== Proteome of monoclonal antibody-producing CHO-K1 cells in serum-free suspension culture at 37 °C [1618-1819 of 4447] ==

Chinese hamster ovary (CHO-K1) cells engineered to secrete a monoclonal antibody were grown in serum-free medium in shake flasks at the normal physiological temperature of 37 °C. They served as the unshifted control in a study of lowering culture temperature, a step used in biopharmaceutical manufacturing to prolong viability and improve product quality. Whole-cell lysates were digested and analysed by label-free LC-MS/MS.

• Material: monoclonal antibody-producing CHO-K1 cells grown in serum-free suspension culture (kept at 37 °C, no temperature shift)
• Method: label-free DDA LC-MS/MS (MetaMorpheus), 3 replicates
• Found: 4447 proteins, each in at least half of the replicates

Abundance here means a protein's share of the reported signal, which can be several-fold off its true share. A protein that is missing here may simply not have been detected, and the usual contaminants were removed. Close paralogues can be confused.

1618. I79_017634 Mitochondrial import receptor subunit TOM22 homolog [G3I2J8]  120 ppm
1619. I79_004172 Protein 4.1 [G3H1Y0]  120 ppm
1620. I79_003262 Toll-like receptor 9 [G3GZG1]  120 ppm
1621. I79_012098 AFG3-like protein 2 [G3HMW9]  120 ppm
1622. I79_014530 A-kinase anchor protein 2 [G3HUC2]  120 ppm
1623. I79_000930 Nuclear pore complex protein Nup85 [G3GTF0]  120 ppm
1624. Agk Acylglycerol kinase, mitochondrial [G3HGK7]  120 ppm
1625. I79_001551 Kinesin-like protein [G3GV24]  120 ppm
1626. Dhx38 RNA helicase [G3HAH5]  120 ppm
1627. Cpsf3 Cleavage and polyadenylation specificity factor subunit 3 [G3IHI0]  120 ppm
1628. I79_016320 NADH dehydrogenase [ubiquinone] flavoprotein 2, mitochondrial [G3HZ25]  120 ppm
1629. I79_003347 Rab3 GTPase-activating protein catalytic subunit [G3GZQ4]  120 ppm
1630. I79_008060 Interleukin enhancer-binding factor 2 [G3HC17]  120 ppm
1631. I79_006358 Adenylosuccinate synthetase [G3H7M3]  120 ppm
1632. I79_013664 Treacle protein [G3HS38]  120 ppm
1633. I79_013072 Cold shock domain-containing protein E1 [G3HQH1]  120 ppm
1634. I79_011362 Polypeptide N-acetylgalactosaminyltransferase [G3HKX9]  120 ppm
1635. Epha2 receptor protein-tyrosine kinase [G3I863]  120 ppm
1636. I79_024353 Adenylyl-sulfate kinase [G3IKF2]  120 ppm
1637. I79_021308 Rap1 GTPase-GDP dissociation stimulator 1 [G3ICB5]  120 ppm
1638. I79_012720 Sorting nexin-30 [G3HPK6]  120 ppm
1639. Ifrd1 Interferon-related developmental regulator 1 [G3HDZ2]  120 ppm
1640. Nup37 Nucleoporin 37 [G3H675]  120 ppm
1641. Sgta Small glutamine rich tetratricopeptide repeat containing alpha [G3HSM4]  120 ppm
1642. I79_012084 Serine/arginine repetitive matrix protein 1 [G3HMU3]  120 ppm
1643. LOC100761465 Cytochrome c oxidase assembly factor 3 [G3HLY8]  120 ppm
1644. I79_010149 COP9 signalosome complex subunit 3 [G3HHP3]  120 ppm
1645. Cops8 COP9 signalosome complex subunit 8 [G3IHZ2]  120 ppm
1646. I79_005264 Ras-related protein Rab-21 [G3H4Q7]  120 ppm
1647. Chd1 DNA helicase [G3HNU4]  120 ppm
1648. I79_006826 Pericentrin [G3H8X7]  120 ppm, detected in 2 of 3
1649. LOC100768894 60S ribosomal protein L32 [G3IM75]  120 ppm
1650. I79_020387 Spectrin alpha chain, brain [G3I9X6]  120 ppm
1651. Pold3 DNA polymerase delta subunit 3 [G3I9M7]  120 ppm
1652. Vps16 Vacuolar protein sorting-associated protein 16 homolog [G3H445]  120 ppm
1653. I79_016932 WD repeat-containing protein 91 [G3I0P3]  120 ppm
1654. I79_018311 Ribonuclease T2 [G3I4D4]  120 ppm
1655. AGO2 Protein argonaute-2 [G3I7E3]  120 ppm
1656. Alcam CD166 antigen [G3HRF8]  120 ppm
1657. I79_017847 U4/U6 small nuclear ribonucleoprotein Prp31 [G3I346]  120 ppm
1658. I79_006093 Protein LTV1 homolog [G3H6X3]  120 ppm
1659. I79_006356 DNA ligase 1 [G3H7M2]  120 ppm
1660. I79_010081 Vacuolar protein-sorting-associated protein 36 [G3HHJ4]  120 ppm
1661. Atp5me ATP synthase subunit e, mitochondrial [G3HED9]  120 ppm
1662. I79_013258 NADH dehydrogenase [ubiquinone] 1 alpha subcomplex subunit 4 [G3HR00]  120 ppm
1663. Tmf1 TATA element modulatory factor [G3GS63]  120 ppm
1664. Pacsin3 Protein kinase C and casein kinase II substrate protein 3 [G3GYK0]  120 ppm
1665. Ggps1 Geranylgeranyl diphosphate synthase 1 [G3I3T8]  120 ppm
1666. Tmed5 Transmembrane emp24 domain-containing protein 5 [G3HED4]  120 ppm
1667. I79_001884 FAS-associated factor 1 [G3GVX8]  120 ppm
1668. I79_006606 Protein VPRBP [G3H8A6]  120 ppm
1669. I79_000105 Centromere protein F [G3GRF9]  120 ppm
1670. I79_013984 Large ribosomal subunit protein uL15m [G3HSY4]  120 ppm
1671. I79_012052 Ribosome production factor 2 homolog [G3HMT0]  120 ppm
1672. I79_013503 Extended synaptotagmin-1 [G3HRQ6]  120 ppm
1673. H671_1g3186 Pre-mRNA-splicing factor SPF27 [G3HQH4]  120 ppm
1674. Ppfia1 Liprin-alpha-1 [G3HQ70]  120 ppm
1675. I79_018541 TRIO and F-actin-binding protein [G3I500]  120 ppm
1676. I79_017808 26S proteasome non-ATPase regulatory subunit 2 [G3I308]  120 ppm
1677. I79_023569 Methylosome protein WDR77 [G3IIA1]  120 ppm
1678. I79_012661 Echinoderm microtubule-associated protein-like 2 [G3HPE9]  120 ppm
1679. I79_013513 Partner of Y14 and mago [G3HRK8]  120 ppm
1680. Ubxn4 UBX domain-containing protein 4 [G3GZQ8]  120 ppm
1681. I79_010386 Selenocysteine-specific elongation factor [G3HIC6]  120 ppm
1682. I79_014180 Phosphatidylinositol transfer protein alpha isoform [G3HTF5]  120 ppm
1683. I79_005032 DDRGK domain-containing protein 1 [G3H437]  120 ppm
1684. LSM8 U6 snRNA-associated Sm-like protein LSm8 [G3HNV5]  120 ppm
1685. I79_011313 Heterogeneous nuclear ribonucleoprotein F [G3HKT3]  120 ppm
1686. I79_014394 Myelin protein P0 [G3HTZ1]  120 ppm
1687. Dcxr L-xylulose reductase [G3GXD0]  120 ppm
1688. I79_018980 Guanine nucleotide-binding protein G(I)/G(S)/G(T) subunit beta-2 [G3I668]  120 ppm
1689. I79_003696 Bcl-2-associated transcription factor 1 [G3H0N2]  120 ppm
1690. I79_005678 Chromobox protein-like 1 [G3H5T7]  120 ppm
1691. I79_009515 1-phosphatidylinositol 4-kinase [G3HFZ6]  120 ppm
1692. I79_021510 Protein C16orf88-like [G3ICV6]  120 ppm
1693. Sf3b6 Pre-mRNA branch site protein p14 [G3GZP1]  120 ppm
1694. I79_010957 Nuclear pore complex protein Nup155 [G3HJV5]  120 ppm
1695. LOC100752553 Dehydrogenase/reductase SDR family member 7 [G3IAP8]  120 ppm
1696. I79_012089 40S ribosomal protein S4 [G3HMW2]  110 ppm
1697. I79_020604 DNA-directed RNA polymerase [G3IAH6]  110 ppm
1698. I79_019635 HECT-type E3 ubiquitin transferase [G3I7Y4]  110 ppm
1699. I79_019605 Mannosyl-oligosaccharide glucosidase [G3I7V6]  110 ppm
1700. I79_005311 Protein phosphatase 1 regulatory subunit 7 [G3H4U8]  110 ppm
1701. I79_015550 60S ribosomal protein L7 [G3HX34]  110 ppm
1702. I79_018324 Inositol-1-monophosphatase [G3I4E6]  110 ppm
1703. I79_015847 Protein kinase C and casein kinase substrate in neurons protein 2 [G3HXT3]  110 ppm
1704. Ndufb3 NADH dehydrogenase [ubiquinone] 1 beta subcomplex subunit 3 [G3HUK4]  110 ppm
1705. I79_010001 40S ribosomal protein S24 [G3HHA3]  110 ppm
1706. H671_1g2830 Small ribosomal subunit protein mS31 [G3HHK0]  110 ppm
1707. I79_002005 WD repeat-containing protein 43 [G3GW85]  110 ppm
1708. Ngdn Neuroguidin [G3HDG3]  110 ppm
1709. I79_003201 Dedicator of cytokinesis protein 7 [G3GZD8]  110 ppm
1710. Vps35l VPS35 endosomal protein-sorting factor-like [G3ICV7]  110 ppm
1711. Chtop Chromatin target of PRMT1 [G3HC20]  110 ppm
1712. Urod Uroporphyrinogen decarboxylase [G3GYQ9]  110 ppm
1713. I79_001159 A-kinase anchor protein 12 [G3GU12]  110 ppm
1714. I79_008425 LisH domain and HEAT repeat-containing protein KIAA1468 [G3HD51]  110 ppm
1715. I79_001970 Epithelial cell transforming sequence 2 oncogene-like [G3GW53]  110 ppm
1716. H671_2g6371 GDP-L-fucose synthase [G3IKW4]  110 ppm
1717. I79_018147 Proteasome subunit alpha type-6 [G3I3X6]  110 ppm
1718. Vps28 Vacuolar protein sorting-associated protein 28 homolog [G3HWL5]  110 ppm
1719. I79_019368 Heterogeneous nuclear ribonucleoprotein D-like [G3I783]  110 ppm
1720. I79_002741 Fragile X mental retardation syndrome-related protein 2 [G3GY70]  110 ppm
1721. I79_017951 Platelet-activating factor acetylhydrolase [G3I3E7]  110 ppm
1722. Iqgap3 IQ motif containing GTPase activating protein 3 [G3HG79]  110 ppm
1723. I79_025952 ATP-dependent RNA helicase DHX8 [G3IPN3]  110 ppm
1724. I79_003040 Dihydrolipoamide acetyltransferase component of pyruvate dehydrogenase complex [G3GYZ0]  110 ppm
1725. I79_004546 BolA-like protein 1 [G3H2U4]  110 ppm
1726. I79_007401 L-fucose kinase [G3HAF2]  110 ppm
1727. Adi1 Acireductone dioxygenase [G3I3C4]  110 ppm
1728. Ctr9 CTR9 homolog, Paf1/RNA polymerase II complex component [G3HYL1]  110 ppm
1729. I79_005376 Vacuolar protein sorting-associated protein 13C [G3H509]  110 ppm
1730. I79_006061 RNA helicase [G3H6U2]  110 ppm
1731. Ccdc124 Coiled-coil domain containing 124 [G3H4B6]  110 ppm
1732. I79_018700 Protein canopy-like 4 [G3I5F4]  110 ppm
1733. Sdcbp Syndecan binding protein [G3HD57]  110 ppm
1734. I79_003822 RNA polymerase-associated protein RTF1-like [G3H102]  110 ppm
1735. LOC100758986 AFG3-like protein 1 [G3GRP9]  110 ppm
1736. I79_017774 CCR4-NOT transcription complex subunit 1 [G3I2X8]  110 ppm
1737. Lsg1 Large subunit GTPase 1 homolog [G3GSI7]  110 ppm
1738. I79_017096 Pescadillo-like [G3I150]  110 ppm
1739. I79_007115 Elongator complex protein 2 [G3H9N7]  110 ppm
1740. I79_012009 Protein TFG [G3HMP0]  110 ppm
1741. I79_010453 dolichyl-phosphate-mannose--protein mannosyltransferase [G3HII2]  110 ppm
1742. I79_005066 Transcriptional repressor p66 alpha [G3H466]  110 ppm
1743. I79_013801 PEST proteolytic signal-containing nuclear protein [G3HSH0]  110 ppm
1744. I79_013510 Cyclin-dependent kinase 2 [G3HRK5]  110 ppm
1745. I79_007261 NADPH--hemoprotein reductase [G3HA21]  110 ppm
1746. I79_018295 G-rich sequence factor 1 [G3I4B6]  110 ppm
1747. I79_024197 Lactadherin [G3IK05]  110 ppm
1748. I79_000613 Disks large-like 1 [G3GSJ8]  110 ppm
1749. Ecsit Evolutionarily conserved signaling intermediate in Toll pathway, mitochondrial [G3H694]  110 ppm
1750. Brix1 Ribosome biogenesis protein BRX1 homolog [G3HKF6]  110 ppm
1751. I79_000928 Small ribosomal subunit protein uS7m [G3GTE8]  110 ppm
1752. I79_008810 Protein arginine N-methyltransferase 3 [G3HE38]  110 ppm
1753. H671_3g10500 U3 small nucleolar ribonucleoprotein protein MPP10 [G3HQ32]  110 ppm
1754. I79_022301 Calcium/calmodulin-dependent protein kinase type II subunit delta [G3IEZ1]  110 ppm
1755. Mrpl28 Large ribosomal subunit protein bL28m [G3HBS6]  110 ppm
1756. I79_024581 Exocyst complex component 3 [G3IL21]  110 ppm
1757. I79_017017 Epoxide hydrolase 1 [G3I0X5]  110 ppm
1758. Ncbp2 Nuclear cap-binding protein subunit 2 [G3GSK1]  110 ppm
1759. Cisd3 CDGSH iron sulfur domain 3 [G3H5V7]  110 ppm
1760. I79_005970 HIV Tat-specific factor 1-like [G3H6K5]  110 ppm
1761. Ints3 Integrator complex subunit 3 [G3HC14]  110 ppm
1762. I79_002001 Protein FAM179A [G3GW84]  110 ppm
1763. I79_017353 Nodal modulator 1 [G3I1T4]  110 ppm
1764. I79_000774 E3 ubiquitin-protein ligase listerin [G3GT01]  110 ppm
1765. I79_014006 L-lactate dehydrogenase A chain [G3HT06]  110 ppm
1766. Bcap31 B-cell receptor-associated protein [G3HSX3]  110 ppm
1767. I79_018277 Actin, gamma-enteric smooth muscle [G3I4A0]  110 ppm
1768. I79_002544 Protein FAM59B [G3GXQ2]  110 ppm
1769. LOC100770067 GTP-binding nuclear protein Ran [G3HP89]  110 ppm
1770. I79_016749 Elongation factor 1-gamma [G3I072]  110 ppm
1771. I79_007675 GTP-binding protein Rheb [G3HB55]  110 ppm
1772. I79_010731 peptidyl-tRNA hydrolase [G3HJ91]  110 ppm
1773. I79_007353 Putative E3 ubiquitin-protein ligase HERC4 [G3HAA7]  110 ppm
1774. Polb DNA polymerase [G3HHH7]  110 ppm
1775. I79_000765 U2-associated protein SR140 [G3GSZ3]  110 ppm
1776. I79_022353 Carbonyl reductase (NADPH) [G3IF40]  110 ppm
1777. I79_017750 Plexin-B2 [G3I2V6]  110 ppm
1778. Paip1 Polyadenylate-binding protein-interacting protein 1 [G3HMX7]  110 ppm
1779. I79_023377 HECT-type E3 ubiquitin transferase [G3IHS1]  110 ppm
1780. Znf593 Zinc finger protein 593 [G3I3E0]  110 ppm
1781. I79_020502 Ubiquitin conjugation factor E4 [G3IA85]  110 ppm
1782. I79_019887 Bromodomain adjacent to zinc finger domain protein 1A [G3I8L1]  110 ppm
1783. Dynll2 Dynein light chain [G3H1E5]  110 ppm
1784. I79_019097 ADP-ribosylation factor-like protein 2 [G3I6G7]  110 ppm
1785. I79_024732 inorganic diphosphatase [G3ILG6]  110 ppm
1786. I79_008037 Ubiquitin-associated protein 2-like [G3HBZ8]  110 ppm
1787. I79_021028 Emerin [G3IBK3]  110 ppm
1788. I79_023731 Replication factor C subunit 1 [G3IIQ7]  110 ppm
1789. I79_019945 GTPase-activating protein and VPS9 domain-containing protein 1 [G3I8R8]  110 ppm
1790. Isy1 ISY1 splicing factor homolog [G3HID7]  110 ppm
1791. I79_013548 SECIS-binding protein 2-like [G3HRS6]  110 ppm
1792. Timm9 Mitochondrial import inner membrane translocase subunit [G3IMX4]  110 ppm
1793. Vps45 Vacuolar protein sorting 45 homolog [G3H2U9]  110 ppm
1794. I79_013368 ARF GTPase-activating protein GIT1 [G3HRA3]  110 ppm
1795. I79_002177 calcium/calmodulin-dependent protein kinase [G3GWP7]  110 ppm
1796. Bst2 Bone marrow stromal antigen 2 [Q6WRU0]  110 ppm
1797. Tollip Toll-interacting protein [G3I557]  110 ppm
1798. I79_002260 ATPase WRNIP1 [G3GWX5]  110 ppm
1799. Hmgn5 High mobility group nucleosome binding domain 5 [G3I1P6]  110 ppm
1800. I79_013779 Ras-related protein R-Ras2 [G3HSE8]  110 ppm
1801. Nrbp1 Nuclear receptor binding protein 1 [G3GXU2]  110 ppm
1802. Ctnna1 Catenin alpha-1 [G3HEY9]  110 ppm
1803. Arf6 ADP-ribosylation factor 6 [G3IMU0]  110 ppm
1804. I79_023459 39S ribosomal protein L46, mitochondrial [G3II01]  110 ppm
1805. I79_019992 WD40 repeat-containing protein SMU1 [G3I8W0]  110 ppm
1806. I79_023076 Torsin-1B [G3IGZ8]  110 ppm
1807. Ndufs7 NADH dehydrogenase [ubiquinone] iron-sulfur protein 7, mitochondrial [G3HF74]  110 ppm
1808. I79_019467 Methylcrotonoyl-CoA carboxylase subunit alpha, mitochondrial [G3I7H8]  110 ppm
1809. Actr1a Alpha-centractin [G3HXW9]  110 ppm
1810. I79_000080 Rab3 GTPase-activating protein non-catalytic subunit [G3GRD7]  110 ppm
1811. I79_005323 dTMP kinase [G3H4W0]  110 ppm
1812. I79_007438 Follistatin-related protein 1 [G3HAI3]  110 ppm
1813. I79_012588 Myomegalin [G3HP82]  110 ppm
1814. Polr2c DNA-directed RNA polymerase II subunit RPB3 [G3I3K9]  100 ppm
1815. I79_005379 Tropomyosin alpha-1 chain [G3H511]  100 ppm
1816. Ociad1 OCIA domain-containing protein 1 [G3IEB4]  100 ppm
1817. Emc8 ER membrane protein complex subunit 8 [G3GRW2]  100 ppm
1818. I79_002982 Kinesin-like protein [G3GYS0]  100 ppm
1819. Ap1g1 AP-1 complex subunit gamma [G3HAG8]  100 ppm